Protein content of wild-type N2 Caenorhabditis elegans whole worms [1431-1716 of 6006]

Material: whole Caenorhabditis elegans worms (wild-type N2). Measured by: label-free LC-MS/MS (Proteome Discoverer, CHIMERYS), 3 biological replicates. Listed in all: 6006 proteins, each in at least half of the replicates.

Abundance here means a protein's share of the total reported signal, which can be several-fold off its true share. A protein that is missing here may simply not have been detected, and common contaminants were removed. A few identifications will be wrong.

rank,symbol,accession,name,amount (ppm)
1431,CELE_ZC373.2,Q23258,Secreted protein,71
1432,chk-1,Q9N3Z3,Serine/threonine-protein kinase chk-1,71
1433,uba-5,P91430,Ubiquitin-like modifier-activating enzyme 5,71
1434,Y39B6A.33,Q9NEU5,Ribosome biogenesis protein NOP53,71
1435,pgp-6,Q22656,p-GlycoProtein related,71
1436,csn-4,Q9N359,COP9 signalosome complex subunit 4,71
1437,ZK1307.1,Q09359,Uncharacterized protein ZK1307.1,71
1438,tank-1,Q9TXQ1,Poly [ADP-ribose] polymerase tankyrase,71
1439,cyb-1,Q10653,G2/mitotic-specific cyclin-B1,71
1440,txdc-9,Q11183,Thioredoxin domain-containing protein 9,71
1441,mrps-18C,P49404,Large ribosomal subunit protein uL3m,71
1442,skpo-1,Q20616,Peroxidase skpo-1,70
1443,pas-2,Q27488,Proteasome subunit alpha type-2,70
1444,bag-1,O44739,BAG family molecular chaperone regulator 1,70
1445,nucb-1,Q8MQ51,NUCleoBindin homolog,70
1446,ddb-1,Q21554,DNA damage-binding protein 1,70
1447,acin-1,P91156,ACINus (Mammalian Apoptotic Chromatin condensation Inducer in the Nucleus) homolog,70
1448,rsks-1,Q9NAH6,Ribosomal protein S6 kinase beta,70
1449,let-502,P92199,Rho-associated protein kinase let-502,70
1450,gldi-11,Q23525,SURF6 homolog gldi-11,70
1451,CELE_F01G4.4,I2HAE5,CNH domain-containing protein,70
1452,csn-1,Q9GS00,COP9 signalosome complex subunit 1,70
1453,sec-24.2,Q23368,Yeast SEC homolog,70
1454,sbds-1,Q23202,Ribosome maturation protein SBDS,70
1455,arrd-14,O17983,Arrestin_C domain-containing protein,70
1456,haao-1,Q19341,"3-hydroxyanthranilate 3,4-dioxygenase",70
1457,ppk-3,G5ED98,1-phosphatidylinositol-3-phosphate 5-kinase,70
1458,CELE_F48E8.3,Q09567,FAD_binding_2 domain-containing protein,69
1459,CELE_T12G3.4,Q22437,Adipocyte plasma membrane-associated protein,69
1460,hgo-1,Q9Y041,"Homogentisate 1,2-dioxygenase",69
1461,cah-3,Q27504,Putative carbonic anhydrase 3,69
1462,erp-44.1,Q304D5,Thioredoxin domain-containing protein,69
1463,T27F2.1,Q22836,Uncharacterized protein T27F2.1,69
1464,rhi-1,Q20496,Probable rho GDP-dissociation inhibitor,69
1465,sft-4,Q18864,Surfeit locus protein 4 homolog,68
1466,did-2,Q9TXI3,"Doa4-Independent Degradation, homologous to yeast Did2",68
1467,trr-1,G5EEV2,Transcription-associated protein 1,68
1468,CELE_R166.2,Q22003,Cleft lip and palate transmembrane protein 1 homolog,68
1469,wdr-12,P91343,Ribosome biogenesis protein WDR12 homolog,68
1470,sco-1,Q17557,SCO (Yeast Suppressor of Cytochrome Oxidase deficiency) homolog,68
1471,rps-27A,P37165,Ubiquitin-like protein 1-ribosomal protein eS31 fusion protein,68
1472,glrx-10,Q9N456,Glutaredoxin domain-containing protein,67
1473,hsp-17,Q20660,SHSP domain-containing protein,67
1474,sly-1,Q20364,SLY1 homolog,67
1475,hmg-12,G5EDQ2,High mobility group protein hmg-12,67
1476,npp-1,Q21295,Nup54 domain-containing protein,67
1477,cec-5,Q19973,Chromo domain-containing protein,67
1478,ltah-1.1,G5EFT4,Aminopeptidase ltah-1.1,67
1479,marg-1,H2KZY6,Pharyngeal MARGginal cell marker,67
1480,acs-22,Q18916,Fatty Acid CoA Synthetase family,67
1481,dyci-1,O45087,WD_REPEATS_REGION domain-containing protein,67
1482,prdx-6,Q8MXT1,1-Cys peroxiredoxin,67
1483,rpoa-1,G5ED21,DNA-directed RNA polymerase subunit,67
1484,tofu-6,Q09293,Embryonic developmental protein tofu-6,66
1485,pat-3,Q27874,Integrin beta pat-3,66
1486,aos-1,Q17820,SUMO-activating enzyme subunit aos-1,66
1487,mrp-4,G5EFP3,Multidrug resistance-associated protein 1,66
1488,dpf-4,Q19086,Peptidase_S9 domain-containing protein,66
1489,vha-4,G5EDB8,V-type proton ATPase 21 kDa proteolipid subunit c'',66
1490,CELE_F20A1.1,Q19615,Secreted protein,66
1491,drr-2,O45781,RRM domain-containing protein,65
1492,Y53F4B.39,Q95Q18,Beta-lactamase-like protein 2 homolog,65
1493,CELE_F38A5.2,H2KZA2,TraB domain-containing protein,65
1494,fbxa-72,A0A0K3ARZ7,FTH domain-containing protein,65
1495,ymel-1,P54813,ATP-dependent zinc metalloprotease YME1 homolog,65
1496,lbp-4,Q23092,Fatty acid-binding protein homolog 4,65
1497,CELE_M05D6.2,G5ECL1,T-complex protein 11-like protein 1,65
1498,hda-1,O17695,Histone deacetylase 1,65
1499,gcsh-2,Q20634,Glycine cleavage system H protein,65
1500,cht-3,Q18143,Chitinase-like protein C25A8.4,64
1501,CELE_Y82E9BR.14,Q9BKS2,GLTP domain-containing protein,64
1502,C29H12.2,Q18315,TPT domain-containing protein,64
1503,tag-225,Q21265,Putative metalloproteinase inhibitor tag-225,64
1504,mrps-26,Q95QS3,"Mitochondrial Ribosomal Protein, Small",64
1505,uba-2,Q9NAN1,SUMO-activating enzyme subunit uba-2,64
1506,spp-5,Q86FL8,Saposin B-type domain-containing protein,64
1507,Y51H4A.7,Q9NAE2,Probable urocanate hydratase,64
1508,epn-1,Q9BI71,ENTH domain-containing protein,64
1509,cat-4,Q19980,GTP cyclohydrolase 1,64
1510,txdc-17,Q9BL27,Thioredoxin domain-containing protein 17,64
1511,puf-5,Q20757,Pumilio domain-containing protein 5,64
1512,atgp-1,Q9XVU3,alpha-glucosidase,64
1513,ivns-1,Q21854,BTB domain-containing protein,64
1514,rfip-1,Q95ZS6,FIP-RBD domain-containing protein,63
1515,acbp-3,Q20507,Acyl-CoA-binding protein homolog 3,63
1516,manf-1,Q9N3B0,Mesencephalic astrocyte-derived neurotrophic factor homolog,63
1517,szy-2,Q9N537,Suppressor of ZYg-1,63
1518,cul-3,Q17391,Cullin-3,63
1519,sec-61.G,Q19967,Protein transport protein Sec61 subunit gamma,63
1520,ifo-1,Q20330,Intermediate Filament Organize,63
1521,taap-1,Q21525,TAil-Anchored Protein,63
1522,cas-1,Q95YA9,C-CAP/cofactor C-like domain-containing protein,63
1523,plst-1,U4PBU8,PLaSTin (Actin bundling protein) homolog,63
1524,cyp-25a3,Q1HB05,CYtochrome P450 family,63
1525,CELE_R06C1.4,O62337,RRM domain-containing protein,63
1526,CELE_F52A8.1,Q20637,Uncharacterized protein,62
1527,Y54E10A.11,Q65XX2,E3 ubiquitin-protein ligase listerin,62
1528,tyms-1,Q9N588,Thymidylate synthase,62
1529,csn-6,Q95PZ0,COP9 signalosome complex subunit 6,62
1530,air-1,G5EDL3,Aurora kinase,62
1531,C24H12.4,O17157,RNA helicase,62
1532,CELE_T10F2.2,Q10050,Mitochondrial ornithine transporter 1,62
1533,dhod-1,O01815,"Dihydroorotate dehydrogenase (quinone), mitochondrial",62
1534,kgb-1,O44408,GLH-binding kinase 1,62
1535,pcbd-1,Q9TZH6,Putative pterin-4-alpha-carbinolamine dehydratase,62
1536,dss-1,Q95Y72,Probable 26S proteasome complex subunit dss-1,62
1537,CELE_F25H2.4,Q93568,MPN domain-containing protein,62
1538,ech-2,D1MN80,Enoyl-CoA Hydratase,62
1539,pcyt-1,P49583,Putative choline-phosphate cytidylyltransferase,62
1540,CELE_H06H21.8,Q7YXH1,CHK domain-containing protein,62
1541,cul-2,Q17390,Cullin-2,62
1542,ucr-11,Q8MXI1,Ubiquinol-Cytochrome c oxidoReductase complex,61
1543,rbm-34,Q95QL3,RNA Binding Motif protein homolog,61
1544,cpna-2,Q09221,Copine family protein 2,61
1545,pat-6,O16785,Paralyzed arrest at two-fold protein 6,61
1546,ndus-8,Q22619,"Probable NADH dehydrogenase [ubiquinone] iron-sulfur protein 8, mitochondrial",61
1547,sto-1,Q19200,Stomatin-1,61
1548,csn-2,O01422,COP9 signalosome complex subunit 2,61
1549,mrps-2,O17004,"Mitochondrial Ribosomal Protein, Small",61
1550,ari-1.2,O01964,RBR-type E3 ubiquitin transferase,61
1551,cest-33,Q07085,Esterase cest-33,61
1552,swsn-6,Q9N4N4,SWI/SNF nucleosome remodeling complex component,61
1553,smg-2,O76512,Regulator of nonsense transcripts 1,60
1554,acl-1,Q93841,Putative 1-acyl-sn-glycerol-3-phosphate acyltransferase acl-1,60
1555,cpr-4,P43508,Cathepsin B-like cysteine proteinase 4,60
1556,W03F9.1,O16999,Zinc finger protein ZPR1 homolog,60
1557,npp-7,P91457,Nuclear Pore complex Protein,60
1558,prp-17,O44729,WD_REPEATS_REGION domain-containing protein,60
1559,gsk-3,Q9U2Q9,Glycogen synthase kinase-3,60
1560,letm-1,Q9XVM0,"LETM1 (Leucine zipper, EF-hand, TransMembrane mitochondrial protein) homolog",60
1561,ppw-2,Q9N585,Piwi-like protein,60
1562,apg-1,Q8WQB3,AP-1 complex subunit gamma,60
1563,npp-11,O01576,Nuclear Pore complex Protein,60
1564,hum-5,G5ECZ0,"Heavy chain, Unconventional Myosin",60
1565,bre-1,Q18801,"GDP-mannose 4,6 dehydratase 1",60
1566,ule-3,Q18947,Uterine Lumin Expressed/locailized,60
1567,rml-5,Q95XM5,NAD(P)-bd_dom domain-containing protein,60
1568,gst-20,G5EC71,Glutathione S-Transferase,59
1569,alg-2,O16720,Protein argonaute,59
1570,CELE_F55G11.4,G5EC22,CUB_2 domain-containing protein,59
1571,pph-5,Q9NES8,Serine/threonine-protein phosphatase 5,59
1572,CELE_F17A9.4,O16214,Oxidored_FMN domain-containing protein,59
1573,T03F6.3,Q9XVJ2,Glucosamine-6-phosphate deaminase,59
1574,mrps-31,Q09261,Small ribosomal subunit protein mS31,59
1575,vha-9,Q23680,Probable V-type proton ATPase subunit F,59
1576,pges-2,Q21925,Prostaglandin E synthase 2,59
1577,tba-7,O18154,Tubulin alpha chain,59
1578,tag-267,Q23205,Major sperm protein,59
1579,xrn-1,Q9BHK7,5'-3' exoribonuclease 1,59
1580,erp-44.2,Q17688,Endoplasmic reticulum resident protein 44.2,59
1581,tni-4,O44572,Troponin I 4,59
1582,CELE_F55F8.2,P91340,RNA helicase,59
1583,ttc-4,Q09974,Wheel domain-containing protein,59
1584,CELE_R186.3,Q22013,Signal recognition particle receptor subunit beta,58
1585,CELE_T03G6.3,Q22129,Choline-specific glycerophosphodiester phosphodiesterase,58
1586,ost-1,P34714,SPARC,58
1587,pinn-1,Q9N492,Peptidyl-prolyl cis-trans isomerase,58
1588,CELE_F31D4.9,Q9U3H4,NADH dehydrogenase [ubiquinone] 1 alpha subcomplex subunit 1,58
1589,C05D12.3,Q6A4V9,EGF-like domain-containing protein,58
1590,CELE_R193.2,Q9N5F6,VWFA domain-containing protein,58
1591,moma-1,Q21154,MICOS complex subunit MIC27,58
1592,swsn-4,G5EF53,SWI/SNF chromatin remodeling complex core catalytic subunit swsn-4,58
1593,rab-8,G5EFC1,RAB family,58
1594,CELE_F08F3.4,Q22945,Epimerase domain-containing protein,58
1595,CELE_T28B4.1,H2KZV2,F-box domain-containing protein,58
1596,CELE_T24B8.7,G5EG81,Ubiquitin carboxyl-terminal hydrolase,58
1597,amdh-1,Q22419,Probable imidazolonepropionase,57
1598,CELE_F40A3.6,O16266,Uncharacterized protein,57
1599,mig-5,Q22227,Segment polarity protein dishevelled homolog mig-5,57
1600,par-1,Q9TW45,Serine/threonine-protein kinase par-1,57
1601,scc-3,Q19555,Cohesin subunit scc-3,57
1602,CELE_M57.2,Q9TYY0,Geranylgeranyl transferase type-2 subunit alpha,57
1603,C49C3.4,Q9XUF9,EGF-like domain-containing protein,57
1604,gei-15,G4SI07,GEX Interacting protein,57
1605,C01B10.11,Q3Y3Z9,Acetyltransf_18 domain-containing protein,57
1606,mrps-30,O61818,"Mitochondrial Ribosomal Protein, Small",57
1607,fkb-3,O16309,peptidylprolyl isomerase,57
1608,cpt-1,Q9U2F2,carnitine O-palmitoyltransferase,57
1609,dohh-1,Q17949,Deoxyhypusine hydroxylase,57
1610,txdc-12.2,Q9N5S7,ThioredoXin Domain Containing protein homolog,57
1611,CELE_T24H7.9,Q7JPE4,GyrI-like domain-containing protein,56
1612,kin-26,Q22245,Tyrosine-protein kinase,56
1613,CELE_Y54E5A.5,Q9XWK2,Polysacc_synt_4 domain-containing protein,56
1614,cdk-11.1,Q09437,Cyclin-dependent kinase 11.1,56
1615,top-1,O17966,DNA topoisomerase 1,56
1616,dli-1,G5ED34,Dynein light intermediate chain,56
1617,rla-2,Q9U1X9,60S acidic ribosomal protein P2,56
1618,ZK512.7,P34645,Uncharacterized protein ZK512.7,56
1619,tth-1,O17389,Thymosin beta,56
1620,CELE_T23H2.3,P91494,Transcription termination factor 2,56
1621,B0001.4,Q17413,Probable uridine-cytidine kinase,56
1622,skr-2,G5EDD8,Skp1-related protein,56
1623,pkc-2,A0A4V0IKF6,Protein kinase C,56
1624,rsu-1,Q09497,Ras SUppressor homolog,56
1625,puf-11,Q8IU00,PUM-HD domain-containing protein,56
1626,dap-3,G5EFC8,Mammalian cell Death Associated Protein related,56
1627,Y92H12BL.1,Q8MXQ7,Threonylcarbamoyladenosine tRNA methylthiotransferase,55
1628,ltah-1.2,O44183,Leuk-A4-hydro_C domain-containing protein,55
1629,CELE_F33H2.6,O62216,TPR_REGION domain-containing protein,55
1630,cyn-12,Q18445,Peptidyl-prolyl cis-trans isomerase,55
1631,nol-14,Q9N3Q9,NucleOLar protein,55
1632,rfc-2,O44175,AAA domain-containing protein,55
1633,tmem-120,O76687,TMEM (Human TransMEMbrane protein) homolog,55
1634,CELE_T12D8.9,G5EFT0,Protein PFC0760c-like,55
1635,CELE_F28H7.3,Q19891,Lipase_3 domain-containing protein,55
1636,eea-1,G5ED80,EEA1,55
1637,gyg-2,O45819,GlYcoGenin like,55
1638,snap-1,Q18921,SNAP (Soluble NSF Attachment Protein) homolog,55
1639,dtmk-1,Q22018,Thymidylate kinase,55
1640,C36B7.6,Q966P8,Cleft lip and palate associated transmembrane protein 1,55
1641,Y47D3A.21,Q9NAH4,Density-regulated protein homolog,55
1642,xrn-2,Q9U299,5'-3' exoribonuclease 2 homolog,55
1643,gcp-2.1,P91406,Glutamate carboxypeptidase 2 homolog,55
1644,B0238.11,O16487,HMG box domain-containing protein,55
1645,pro-2,O17580,Nucleolar complex protein 2 homolog,55
1646,kdp-1,Q95PZ1,KASH (Klarsicht/ANC-1/Syne Homology) Domain Protein,55
1647,gst-4,Q21355,Glutathione S-transferase 4,55
1648,C14B9.10,Q8MNV8,Complex III subunit 9,54
1649,ddo-2,Q19564,D-aspartate oxidase 2,54
1650,mlt-11,C1P659,Kunitz/Bovine pancreatic trypsin inhibitor domain protein,54
1651,klp-7,G5ED75,Kinesin-like protein,54
1652,dhrs-4,G5EGA6,Dehydrogenase/reductase SDR family member 4,54
1653,phm-2,O62203,Pharyngeal muscle protein 2,54
1654,C32E8.9,P91130,Enoyl-CoA hydratase/isomerase family protein,54
1655,unc-32,P30628,V-type proton ATPase 116 kDa subunit a 1,54
1656,pbs-4,P91477,Proteasome subunit beta type-2,54
1657,CELE_Y53C12B.1,O18215,Utp13 domain-containing protein,54
1658,rbd-1,Q9XU67,RBD (RNA binding domain) protein,54
1659,cyn-15,Q9U1Q3,PPIase cyclophilin-type domain-containing protein,54
1660,W09H1.5,O45903,"Enoyl-[acyl-carrier-protein] reductase, mitochondrial",54
1661,pro-3,Q9NEU2,Protein SDA1 homolog,54
1662,bbln-1,Q18012,Bublin coiled-coil protein,54
1663,metr-1,Q09582,Probable methionine synthase,54
1664,C01B10.8,Q17539,Methyltranfer_dom domain-containing protein,54
1665,CELE_Y61A9LA.10,Q9N306,Bms1-type G domain-containing protein,54
1666,hrpf-1,Q9BIB7,HnRNP F homolog,54
1667,orc-5,Q23249,ORC (Origin Recognition Complex) subunit,53
1668,C23H3.2,H2KYX4,DUF3810 domain-containing protein,53
1669,CELE_Y42H9AR.1,Q9N3Y1,GRASP55_65 domain-containing protein,53
1670,mask-1,Q21920,Ankyrin repeat and KH domain-containing protein mask-1,53
1671,ubh-1,Q9UAV3,Ubiquitin carboxyl-terminal hydrolase,53
1672,hmt-1,G5EFD4,Heavy metal tolerance factor 1,53
1673,acox-1.5,P34355,Probable acyl-coenzyme A oxidase acox-1.5,53
1674,skih-2,Q19103,SKI (Yeast SuperKIller) Helicase homolog,53
1675,ttr-6,O17345,TransThyretin-Related family domain,53
1676,cee-1,Q19824,Conserved Edge Expressed protein,53
1677,Y43F8C.13,Q9XWN7,Nucleoside hydrolase,53
1678,dbn-1,Q9XUT0,DreBriN 1/DreBriN-like (Where Drebrin is from Developmentally REgulated BRaIN protein) family homolog,53
1679,rpc-2,Q27492,DNA-directed RNA polymerase subunit beta,52
1680,dlc-2,Q21557,"Probable dynein light chain 2, cytoplasmic",52
1681,hxk-3,Q9N4A5,Phosphotransferase,52
1682,algn-5,Q8WSL9,dolichyl-phosphate beta-glucosyltransferase,52
1683,cyp-35c1,G5ECD0,CYtochrome P450 family,52
1684,alh-10,Q18822,Aldedh domain-containing protein,52
1685,dcap-1,Q9N363,mRNA-decapping enzyme 1,52
1686,kin-10,P28548,Casein kinase II subunit beta,52
1687,C07A12.7,H2KYH5,GAT domain-containing protein,52
1688,rml-3,Q17993,L-RhaMnose biosynthetic pathway,52
1689,mpst-3,H9G340,MercaptoPyruvate SulfurTransferase homolog,52
1690,twf-2,Q20173,TWinFilin actin binding protein homolog,52
1691,lgg-1,Q09490,Protein lgg-1,52
1692,del-6,Q8MPW0,DEgenerin Like,52
1693,CELE_F49D11.10,A7DT40,WD_REPEATS_REGION domain-containing protein,52
1694,CELE_E04F6.8,Q19063,Cuticle protein,51
1695,CELE_F55B11.3,O17893,Secreted protein,51
1696,ccf-1,Q17345,CCR4-NOT transcription complex subunit 7,51
1697,nono-1,B3GWA1,"NONO (Conserved nuclear protein, aka PSF) homolog",51
1698,argn-1,A0A1X7RC97,ARGiNase Homolog,51
1699,npp-14,Q17602,Nuclear pore complex protein 14,51
1700,ugt-58,Q20086,Putative UDP-glucuronosyltransferase ugt-58,51
1701,vps-2,Q9U2F6,Related to yeast Vacuolar Protein Sorting factor,51
1702,nduf-5,Q9N3D9,NADH dehydrogenase [ubiquinone] iron-sulfur protein 5,51
1703,CELE_R03G8.6,Q9XVV9,Aminopeptidase,51
1704,arl-8,G5EDC6,ADP-ribosylation factor-like protein 8B,51
1705,hmg-1.2,Q09390,High mobility group protein 1.2,51
1706,acdh-2,H2KYU0,Acyl CoA DeHydrogenase,51
1707,fars-2,G5EEN1,phenylalanine--tRNA ligase,51
1708,acl-7,G5EFP8,Dihydroxyacetone phosphate acyltransferase,51
1709,agxt-1,Q94055,Alanine--glyoxylate aminotransferase,51
1710,CELE_F35D11.4,Q20034,CYTH domain-containing protein,50
1711,cbl-1,O02215,cystathionine gamma-lyase,50
1712,fntb-1,Q19752,Protein farnesyltransferase subunit beta,50
1713,pno-1,O18216,RNA-binding protein pno-1,50
1714,CELE_ZK858.6,B3WFW5,Transmembrane 9 superfamily member,50
1715,tns-1,H2L045,Tensin homolog,50
1716,cal-5,Q18136,CALmodulin related genes,50